Protein YffB (yffB) in Escherichia coli

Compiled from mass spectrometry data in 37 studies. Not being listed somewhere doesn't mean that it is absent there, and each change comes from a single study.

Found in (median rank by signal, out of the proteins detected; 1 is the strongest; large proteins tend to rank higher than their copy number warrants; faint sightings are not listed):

- cultured cells — rank 930 of 2000 (32 studies, middle half 760 to 1100)
- cultured cells (Escherichia coli with Eggerthella lenta) — rank 810 of 1300 (1 study)
- biofilm — rank 1500 of 2400 (1 study)
- cultured cells (Escherichia coli with Escherichia virus T7) — rank 1600 of 2700 (1 study)

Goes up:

- CP4-57 prophage deletion vs wild type, both with pMW118 vector [Escherichia coli BW25113 cultures carrying the pMW118 vector]: 1.5x (n=3)
- CP4-57 prophage deletion vs wild type, mid-log in LB [Escherichia coli MG1655 cultures]: 1.7x (n=3)
- ssrA deletion vs wild type, mid-log in LB [Escherichia coli MG1655 cultures]: 1.6x (n=3)

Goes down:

- editing-deficient IleRS vs wild-type IleRS, both with clpB deletion and valine added [Escherichia coli K-12 cells]: quantified only in wt Val (n=4)
- aerobic vs anaerobic growth, wild type [Escherichia coli K-12 MG1655 cells grown in MOPS glucose minimal medium]: 1.5x (n=3)
- early stationary phase vs exponential phase [Escherichia coli K-12 DH5α cells grown in M9LB medium]: 1.4x (n=3)
- lon E240K suppressor vs rnpA49 parent, both at 30 C [Escherichia coli K-12 MG1655 cultures]: 1.7x (n=2)
- glucose plus casamino acids vs glucose only, argR deletion [Escherichia coli BW25113 cells grown in M9 minimal medium]: quantified only in argR glucose (n=3)